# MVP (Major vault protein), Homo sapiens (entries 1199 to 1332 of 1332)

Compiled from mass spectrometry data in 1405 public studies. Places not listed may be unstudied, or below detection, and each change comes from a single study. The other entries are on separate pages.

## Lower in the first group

covalent PIN1 inhibitor CL71 vs DMSO, in cultured human cells: 1.3-fold (n=2)
Torin plus CK2 inhibitor vs Torin alone, in cultured human cells (FamB set): 1.4-fold (n=4)
30 days of differentiation vs undifferentiated stem cells, in human neocortex-derived neuroepithelial stem cell cultures: 2.6-fold (n=3)
60 days of differentiation vs undifferentiated stem cells, in human neocortex-derived neuroepithelial stem cell cultures: 1.7-fold (n=3)
90 days of differentiation vs undifferentiated stem cells, in human neocortex-derived neuroepithelial stem cell cultures: 2.1-fold (n=3)
polychromatophilic stage vs late basophilic stage, in FACS-sorted erythroid cells from in vitro differentiation of human CD34+ hematopoietic stem and progenitor cells: 5.4-fold (n=4)
invasive carcinoma vs FOXJ1-negative epithelium, in laser-microdissected epithelial cells from human fallopian tube lesions and high-grade serous carcinoma: 2.6-fold (n=6)
HSV-1 RF (3 h) vs mock, in nuclear fraction of primary human foreskin fibroblasts: 1.8-fold (n=3)
BRG1 knockout after 8 months vs early time point, in human HCT116 colorectal cancer cells: 1.6-fold (n=2)
HCMV infection (72 h) vs mock, in wild-type cells, in human HFF-1 foreskin fibroblasts: 1.7-fold (n=4)
HCMV infection (72 h) vs mock, in ZAP knockout cells, in human HFF-1 foreskin fibroblasts: 1.8-fold (n=4)
narciclasine (24 h) vs DMSO, in human HMC3 microglial cells: 2-fold (n=3)
Torin2 (24 h) vs DMSO, in human HMC3 microglial cells: 1.7-fold (n=3)
NCGC-6782 (1 µM, 24 h) vs DMSO, in human HT-1080 cells: 1.8-fold (n=4)
pitavastatin plus GGPP vs pitavastatin alone, in BRAF-inhibitor resistant cells, in human K029A melanoma cells: 1.5-fold (n=3)
LNCaP prostate cancer cells vs benign RWPE-1 cells, both in MEM, in human LNCaP prostate cancer cells vs human RWPE-1 benign prostate epithelial cells: 12-fold (n=3)
squamous cell carcinoma vs adenocarcinoma, in early-stage non-small cell lung cancer tumours: 1.4-fold (n=32)
large cell neuroendocrine carcinoma vs adenocarcinoma, in early-stage non-small cell lung cancer tumours: 1.7-fold (n=10)
squamous cell carcinoma vs adenocarcinoma, in primary non-small cell lung tumours from patients: 2.2-fold (n=24)
long-term estrogen-deprived (LTED) cells in their own estrogen-free medium vs parental cells in normal medium, in human MCF7 breast cancer cells: quantified only in parental (n=3)
tamoxifen-resistant (TAMR) cells with 4-hydroxytamoxifen vs parental cells in normal medium, in human MCF7 breast cancer cells: quantified only in parental (n=3)
long-term estrogen deprivation vs parental regular medium, in human MCF7 breast cancer cells: 2.3-fold (n=3)
actinomycin D (18 h) vs untreated, in human MDA-MB-231 breast cancer cells: 1.5-fold (n=5)
CX-5461 (18 h) vs untreated, in human MDA-MB-231 breast cancer cells: 1.6-fold (n=5)
TR-57 (150 nM, 48 h) vs DMSO vehicle, in human MDA-MB-231 triple-negative breast cancer cells: 1.7-fold (n=11)
TGFb1 (20 ng/ml, 5 h) vs untreated, both with control siRNA, in conditioned medium of immortalized Duchenne muscular dystrophy human myotubes: 2.4-fold (n=3)
ALKAL2 with lorlatinib vs ALKAL2 alone, 24 h, in human NB1 neuroblastoma cells: 1.9-fold (n=2)
EZH2 inhibitor vs DMSO, in human OCI-Ly7 diffuse large B cell lymphoma cells: 1.6-fold (n=4)
DOT1L inhibitor plus EZH2 inhibitor vs DMSO, in human OCI-Ly8 diffuse large B cell lymphoma cells: 1.7-fold (n=4)
sotorasib plus JWJ-01-306 vs sotorasib alone (3 days), in human pancreatic ductal adenocarcinoma cells: 1.5-fold (n=3)
JWJ-01-306 (5 days) vs DMSO, in human pancreatic ductal adenocarcinoma cells: 1.6-fold (n=3)
sotorasib plus JWJ-01-306 vs sotorasib alone (5 days), in human pancreatic ductal adenocarcinoma cells: 1.7-fold (n=3)
PC3 prostate cancer cells vs benign RWPE-1 cells, both in MEM, in human PC3 prostate cancer cells vs human RWPE-1 benign prostate epithelial cells: 6.5-fold (n=3)
STAU1 knockdown vs control, in human RD embryonal rhabdomyosarcoma cells: 2.2-fold (n=3)
KSFM vs MEM culture medium in RWPE-1 cells, in human RWPE-1 benign prostate epithelial cells: 2.3-fold (n=3)
10 µM TBBPS vs DMSO (4 days), in in vitro differentiated human SGBS adipocytes: 1.5-fold (n=4)
10 µM TBBPS vs DMSO (8 days), in in vitro differentiated human SGBS adipocytes: 1.5-fold (n=4)
3% FBS vs 10% FBS, both with retinoic acid for 6 days, in human SH-SY5Y neuroblastoma cells: 2.3-fold (n=3)
synovial sarcoma vs undifferentiated pleomorphic sarcoma, in formalin-fixed paraffin-embedded soft tissue sarcoma tumours from patients: 1.7-fold (n=8)
periprosthetic joint infection vs non-infectious arthroplasty failure, in sonicate fluid from arthroplasty components removed at revision surgery from people: 2.7-fold (n=24)
chronic vs acute stimulation at day 6, in in vitro stimulated primary human T cells: 1.9-fold (n=3)
chronic vs acute stimulation at day 8, in in vitro stimulated primary human T cells: 2.4-fold (n=3)
early-onset Alzheimer's disease vs age-matched cognitively unimpaired younger controls, in post-mortem middle temporal lobe grey matter from human donors: 1.6-fold (n=11)
32 °C vs 37 °C in non-silencing control cells, in human U-2 OS osteosarcoma cells: 1.6-fold (n=4)

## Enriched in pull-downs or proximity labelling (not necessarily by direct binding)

NCAP-GFP-His pull-down vs GFP-His alone, both untreated, in anti-His pull-downs from human A549 lung carcinoma cells transfected with GFP-His-tagged constructs: 2.7-fold (n=3)
V5-MSR1 pull-down vs V5-EGFP pull-down, both after IFNα, in anti-V5 pull-downs from human A549 cells expressing doxycycline-induced V5-tagged proteins: quantified only in MSR1 IFN (n=3)
extracellular vesicles vs conditioned medium, in extracellular vesicles from primary human adipose-derived stem/stromal cells cultured in serum-free medium vs conditioned medium of primary human adipose-derived stem/stromal cells cultured in serum-free medium: quantified only in ASC vesicles (n=3)
TMEM98-BirA* pull-down vs BirA* alone, in streptavidin pull-downs of biotinylated proteins from human ARPE-19 cells stably expressing BirA* fusions: 2.7-fold (n=3)
C-terminally tagged ULK1 pull-down vs HA-miniTURBO-GFP, in anti-HA affinity purifications from human cells stably expressing HA-tagged constructs: 4.1-fold (n=3)
N-terminally tagged FIP200 proximity labeling vs HA-miniTURBO-GFP, in miniTURBO proximity-labeling pull-downs from human cells stably expressing HA-miniTURBO constructs: 16-fold (n=3)
anti-PDZD8 immunoprecipitation vs no-antibody control, in immunoprecipitates from DSP-crosslinked human HCT116 cells: 4.1-fold (n=3)
anti-Protrudin immunoprecipitation vs no-antibody control, in immunoprecipitates from DSP-crosslinked human HCT116 cells: 5.6-fold (n=3)
anti-p62 immunoprecipitation vs IgG control, parental cells with DMSO, in immunoprecipitates from human HCT116 colon carcinoma cells: quantified only in WT p62 DMSO (n=4)
anti-p62 immunoprecipitation vs IgG control, parental cells with bafilomycin A1, in immunoprecipitates from human HCT116 colon carcinoma cells: 65-fold (n=4)
anti-p62 immunoprecipitation vs IgG control, trisomy 13 cells with DMSO, in immunoprecipitates from human HCT116 colon carcinoma cells: quantified only in 13/3 p62 DMSO (n=4)
anti-p62 immunoprecipitation vs IgG control, trisomy 13 cells with bafilomycin A1, in immunoprecipitates from human HCT116 colon carcinoma cells: quantified only in 13/3 p62 BafA1 (n=4); this study has 2 more such comparisons
GFP-WDFY2 pull-down vs GFP alone, in GFP-Trap pull-downs from human hTERT-RPE1 cells stably expressing GFP-WDFY2 vs GFP-Trap pull-downs from human hTERT-RPE1 cells stably expressing GFP: quantified only in GFP-WDFY2 (n=3)
His-VHHp62 pull-down vs beads without VHHp62, in anti-His magnetic bead pull-downs from lysates of human Huh7 cells: 180-fold (n=3)
CCDC88A-ALK pull-down vs empty vector pull-down, in affinity purifications from immortalized normal human astrocytes: 3.7-fold (n=3)
3D spheroids (tumor-initiating cell enriched) vs 2D culture, in human L3.6pl pancreatic cancer cells: 1.8-fold (n=2)
3D spheroids (tumor-initiating cell enriched) vs 2D culture, in human L3.6sl pancreatic cancer cells: 1.3-fold (n=2)
SRSF7-GFP pull-down vs GFP alone, both with DMSO-free untreated cells, in anti-GFP pull-downs from human MDA-MB-231 cells expressing SRSF7-GFP vs anti-GFP pull-downs from human MDA-MB-231 cells expressing GFP: 2.1-fold (n=4)
IFNAR1-TurboID vs Lyn11-GFP-TurboID, no IFN-α2, in streptavidin pull-downs of biotinylated proteins from human MRC-5/hTERT lung fibroblasts expressing TurboID fusions: quantified only in IFNAR1 0 min (n=2)
IFNAR1-TurboID vs Lyn11-GFP-TurboID, both with IFN-α2 for 60 min, in streptavidin pull-downs of biotinylated proteins from human MRC-5/hTERT lung fibroblasts expressing TurboID fusions: quantified only in IFNAR1 60 min (n=3)
IFNAR2-TurboID vs Lyn11-GFP-TurboID, no IFN-α2, in streptavidin pull-downs of biotinylated proteins from human MRC-5/hTERT lung fibroblasts expressing TurboID fusions: quantified only in IFNAR2 0 min (n=3)
IFNAR2-TurboID vs Lyn11-GFP-TurboID, both with IFN-α2 for 60 min, in streptavidin pull-downs of biotinylated proteins from human MRC-5/hTERT lung fibroblasts expressing TurboID fusions: quantified only in IFNAR2 60 min (n=3)
JUN IP in DMSO-treated cells vs JUN IP in JUN-knockout cells, in anti-JUN immunoprecipitates from nuclear extracts of human SAOS-2 cells: 3.8-fold (n=4)
G3BP1-APEX vs NES-APEX pull-down, both with DMSO and arsenate stress, in streptavidin pull-downs of APEX-biotinylated proteins from tetracycline-induced human U2OS cells under sodium arsenate stress: 2.5-fold (n=3)
APEX2-LC3B pull-down vs APEX2 alone, in streptavidin pull-downs from VPS37A knockout human U-2 OS cells expressing FLAG-APEX2, starved for 90 min: quantified only in APEX2-LC3B (n=3)

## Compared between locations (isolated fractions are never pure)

embryonal carcinoma cells vs foreskin fibroblasts, in Homo sapiens: 12-fold lower (n=3)
late vs early endosomes, infected without amphotericin B, in Homo sapiens A549 cells: 2.2-fold higher (n=3)
adipocyte-fraction EVs vs stromal vascular fraction EVs, in Homo sapiens extracellular vesicles: 5.1-fold higher (n=11)
EV-rich SEC fraction vs bulk protein SEC fraction, in Homo sapiens ascites: 43-fold higher (n=12)
density fraction 4 (endo-lysosomal-enriched EVs) vs fraction 1 (plasma membrane-enriched EVs), in extracellular vesicles isolated by density gradient from postmortem brain tissue of individuals with Alzheimer's disease: 1.5-fold lower (n=8)
immune-enriched vs tumor-enriched cellular neighborhood, in archival FFPE triple-negative breast cancer tissue, laser-microdissected cellular neighborhoods: 1.6-fold higher (n=4)
cancer-associated fibroblasts vs cancer cell lines, in Homo sapiens: 4.7-fold higher (n=3)
P1 subpopulation vs unfractionated bulk sEVs, in Homo sapiens cardiac progenitor cells extracellular vesicles: 4.2-fold lower (n=4)
P1 vs P2 subpopulation, in small extracellular vesicles from human cardiac progenitor cell cultures, SEC-separated: 5.3-fold lower (n=4)
nucleus vs cytosol, resting cells, in Homo sapiens CD4+ T cells: 4.1-fold lower (n=3)
membrane/organelle fraction vs cytosol, resting cells, in Homo sapiens CD4+ T cells: 3.1-fold lower (n=3)
CD8+ T cells vs B cells, in Homo sapiens: 3.7-fold higher (n=4)
isolated cerebral vessels vs bulk cortical tissue, in cortical brain tissue of healthy adult humans: 3.4-fold higher (n=4)
exomeres vs extracellular vesicle pellet, 2D culture, in conditioned medium of human DiFi colorectal cancer cells: 36-fold lower (n=3)
supermeres vs extracellular vesicle pellet, 2D culture, in conditioned medium of human DiFi colorectal cancer cells: 200-fold lower (n=3)
exomeres vs extracellular vesicle pellet, 3D culture, in conditioned medium of human DiFi colorectal cancer cells: 5.4-fold lower (n=3)
supermeres vs extracellular vesicle pellet, 3D culture, in conditioned medium of human DiFi colorectal cancer cells: quantified only in EV pellet 3D (n=3)
embryonic stem cells vs foreskin fibroblasts, in Homo sapiens: quantified only in Fibroblasts (n=3)
fibroblasts vs embryonic stem cells, in Homo sapiens: 10-fold higher (n=3)
fibroblastic focus vs adjacent alveoli, in Homo sapiens: 1.6-fold lower (n=6)
fibroblasts vs iPSCs, in Homo sapiens: 19-fold higher (n=3)
foreskin fibroblasts vs H9 embryonic stem cells, in Homo sapiens: 8-fold higher (n=3)
foreskin fibroblasts vs HS980 embryonic stem cells, in Homo sapiens: 6.6-fold higher (n=3)
yellow vs red HAVOC partition, in FFPE IDH-wild-type glioblastoma tissue sections: 1.6-fold higher (n=3)
HCT116 vs HCT15 cells, both with BSA vehicle, in Homo sapiens: 3-fold higher (n=6)
hepatic stellate cells vs hepatocytes, in Homo sapiens: 22-fold higher (n=3)
HepG2 cells vs PH5CH hepatocytes, in Homo sapiens: 1.9-fold lower (n=3)
HLE cells vs PH5CH hepatocytes, in Homo sapiens: 4.2-fold higher (n=3)
HT-29 cells vs iPSCs, in Homo sapiens: 13-fold higher (n=3)
HUVECs vs iPSCs, in Homo sapiens: 180-fold higher (n=3)
KURAMOCHI vs NIHOVCAR3 cells, in Homo sapiens: 3.7-fold higher (n=6)
KURAMOCHI vs CAOV3 cells, in Homo sapiens: 2.2-fold lower (n=6)
liver sinusoidal endothelial cells vs hepatocytes, in Homo sapiens: 13-fold higher (n=3)
low-density vs normal-density neutrophils, both from G-CSF-treated donors, in Homo sapiens: 2-fold lower (n=6)
MCF-7 vs HEK293 cells, in Homo sapiens: 28-fold higher (n=3)
MoVes vs small EVs, in extracellular vesicles from human MDA-MB-231 breast cancer cells: 2.9-fold lower (n=3)
monocytes vs CD8+ T cells, in Homo sapiens: 2-fold higher (n=4)
RS4;11 B-ALL cells vs EBV B lymphoblastoid cells, in Homo sapiens cell surface: quantified only in EBV B cells (n=3)
SCC-25 cells vs HSC-6 cells, in Homo sapiens: 8.2-fold higher (n=3)
extruded nanovesicles vs whole cell lysate, in Homo sapiens trophectoderm stem cells: 1.8-fold higher (n=5)
extracellular vesicles vs whole cell lysate, in Homo sapiens trophectoderm stem cells: 2.1-fold higher (n=6)
white matter vs cortex in control brain, in laser-microdissected formalin-fixed post-mortem human brain tissue: 21-fold higher (n=3)
ZR-75 exosomes vs MCF7 exosomes, in Homo sapiens extracellular vesicles: 3.5-fold higher (n=4)

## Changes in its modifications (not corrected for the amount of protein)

S445 phosphorylation (Q14764): 10% serum (10 min) vs untreated, in human HaCaT cells: 2.3-fold higher (n=4)
S445 phosphorylation (Q14764): monkeypox virus infection (24 h) vs mock, in human foreskin fibroblast HFF-1 cells: quantified only in MPXV 24 h (n=5)
S445 phosphorylation (Q14764): overnight delay vs direct processing, both snap-frozen, in mononuclear cells from acute myeloid leukemia patient blood, snap-frozen: 22-fold higher (n=2)
S445 phosphorylation (Q14764): cisplatin for 24 h vs untreated, V5 control cells, in human OVCAR5 ovarian cancer cells: 2-fold lower (n=4)
S445 phosphorylation (Q14764): cisplatin for 24 h vs untreated, V5-CT45 cells, in human OVCAR5 ovarian cancer cells: 2.5-fold lower (n=4)
S445 phosphorylation (Q14764): vvDD-IL2 vaccinia virus infection vs mock, in human PANC-1 pancreatic carcinoma cells: 2.3-fold higher (n=4)
S445 phosphorylation (Q14764): copanlisib plus subasumstat (24 h) vs vehicle control (24 h), in human pancreatic ductal adenocarcinoma cells: 1.9-fold higher (n=3)
S445 phosphorylation (Q14764): okadaic acid vs untreated, in human retinal pigment epithelial cells: 6.3-fold higher (n=3)
S445 phosphorylation (Q14764): SCF (8 min) vs untreated, in human skin-derived mast cells cultured from skin: 1.7-fold lower (n=3)
S445 phosphorylation (Q14764): SCF (8 min) vs untreated, in human skin-derived mast cells cultured from foreskin tissue: 1.7-fold lower (n=3)
S864 phosphorylation (Q14764): 2 µM rosiglitazone vs solvent control, in differentiated human SGBS adipocytes at day 12: 6.4-fold lower (n=4)
S873 phosphorylation (Q14764): monkeypox virus infection (24 h) vs mock, in human foreskin fibroblast HFF-1 cells: 2.1-fold higher (n=5)
S873 phosphorylation (Q14764): 18 nM carfilzomib (24 h) vs DMSO, in human MM.1S multiple myeloma cells: 8.2-fold higher (n=3)
S873 phosphorylation (Q14764): M2a (M-CSF, then IL-4 and IL-13) vs M1 (GM-CSF, then LPS and IFN-γ), in primary human monocyte-derived macrophages differentiated in vitro from blood CD14+ monocytes: 7.4-fold lower (n=4)
S873 phosphorylation (Q14764): DYRK1A(WT)-SFB overexpression vs parental, in human RPE-1 retinal pigment epithelial cells: 1.5-fold higher (n=4)
S873 phosphorylation (Q14764): kinase-dead DYRK1A(K188R)-SFB vs wild-type DYRK1A-SFB overexpression, in human RPE-1 retinal pigment epithelial cells: 1.4-fold lower (n=4)
S873 phosphorylation (Q14764): 2 µM rosiglitazone vs solvent control, in differentiated human SGBS adipocytes at day 12: 2.6-fold lower (n=4)
S876 phosphorylation (Q14764): vvDD-IL2 vaccinia virus infection vs mock, in human PANC-1 pancreatic carcinoma cells: 1.4-fold higher (n=4)
S876 phosphorylation (Q14764): DYRK1A(WT)-SFB overexpression vs parental, in human RPE-1 retinal pigment epithelial cells: 1.6-fold higher (n=4)
S876 phosphorylation (Q14764): kinase-dead DYRK1A(K188R)-SFB vs wild-type DYRK1A-SFB overexpression, in human RPE-1 retinal pigment epithelial cells: 2.1-fold lower (n=4)
T442 phosphorylation (Q14764): okadaic acid vs untreated, in human retinal pigment epithelial cells: 6.8-fold higher (n=3)
T608 phosphorylation (Q14764): 10% serum (10 min) vs untreated, in human cardiac myocytes (HCM) in culture: 17-fold higher (n=4)